**Polar metabolites identified in cultured uninfected human red blood cells**

Human red blood cells were kept under the same culture conditions used to grow the malaria parasite Plasmodium falciparum, without parasites, and exposed only to the DMSO vehicle for 8 or 12 hours. They serve as uninfected controls in a study testing whether bilirubin acts directly on the parasite inside red cells. Polar metabolites were extracted with cold methanol and methyl tert-butyl ether and identified by hydrophilic-interaction LC-MS/MS.

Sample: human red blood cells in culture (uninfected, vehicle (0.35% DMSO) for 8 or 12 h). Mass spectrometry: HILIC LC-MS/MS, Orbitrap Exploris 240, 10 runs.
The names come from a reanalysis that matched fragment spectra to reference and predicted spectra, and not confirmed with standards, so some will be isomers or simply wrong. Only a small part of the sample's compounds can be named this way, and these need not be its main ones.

- Arginine: found in 10 of 10 runs
- Aspartic acid: found in 10 of 10 runs
- CAR 2:0: found in 10 of 10 runs
- Citrulline: found in 10 of 10 runs
- Creatine: found in 10 of 10 runs
- Ergothioneine: found in 10 of 10 runs
- Glutamic acid: found in 10 of 10 runs
- Glutamine: found in 10 of 10 runs
- Histidine: found in 10 of 10 runs
- Methionine: found in 10 of 10 runs
- Methionine sulfoxide: found in 10 of 10 runs
- N6,N6,N6-Trimethyllysine: found in 10 of 10 runs
- Phosphocholine: found in 10 of 10 runs
- Spermine: found in 10 of 10 runs
- Taurine: found in 10 of 10 runs
- Tryptophan: found in 10 of 10 runs
- Pantothenic acid: found in 9 of 10 runs
- S-Adenosylmethionine: found in 9 of 10 runs
- Phenylalanine: found in 8 of 10 runs
- IMP: found in 7 of 10 runs
- Glycerophosphocholine: found in 6 of 10 runs
- Nicotinamide: found in 6 of 10 runs
- Pyridoxal: found in 4 of 10 runs
- Guanine: found in 3 of 10 runs
- Serine: found in 2 of 10 runs

Ergothioneine, a diet-derived antioxidant that red cells accumulate through a dedicated transporter, was identified in every run, as were creatine, taurine and acetylcarnitine. The cells were washed but had been held in culture medium, so amino acids and vitamins such as pantothenic acid may partly reflect uptake from the medium.